# Longissimus dorsi muscle proteome of small-body versus large-body Lijiang pigs at 6 months

Lijiang pigs, an indigenous Chinese breed, naturally include a large, fast-growing type and a small, slow-growing type. Pigs of the two types were born on similar dates and raised under the same conditions and diet, and longissimus dorsi muscle was collected at 6 months of age. The comparison asks which muscle proteins differ with growth type within a single breed.

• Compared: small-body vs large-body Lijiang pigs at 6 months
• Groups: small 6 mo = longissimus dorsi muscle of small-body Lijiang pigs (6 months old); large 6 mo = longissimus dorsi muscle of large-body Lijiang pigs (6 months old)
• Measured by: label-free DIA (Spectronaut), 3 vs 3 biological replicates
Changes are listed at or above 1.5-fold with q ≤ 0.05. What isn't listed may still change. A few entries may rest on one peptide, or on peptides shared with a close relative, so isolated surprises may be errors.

Of 4104 proteins compared, none was higher and 3 lower in “small 6 mo” than in “large 6 mo”.

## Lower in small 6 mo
• PYCR1, pyrroline-5-carboxylate reductase 1 [ENSSSCP00000037356.1]: 5.1x
• SLC25A1, solute carrier family 25 member 1 [ENSSSCP00000010789.4]: 3.6x
• DHDH, Trans-1,2-dihydrobenzene-1,2-diol dehydrogenase [Q9TV69]: 2.5x

Three proteins are lower in small-body pigs: pyrroline-5-carboxylate reductase 1 (PYCR1, proline synthesis), the mitochondrial citrate carrier SLC25A1 and dihydrodiol dehydrogenase (DHDH). Each type came from different full-sibling families, so family background may contribute to these differences.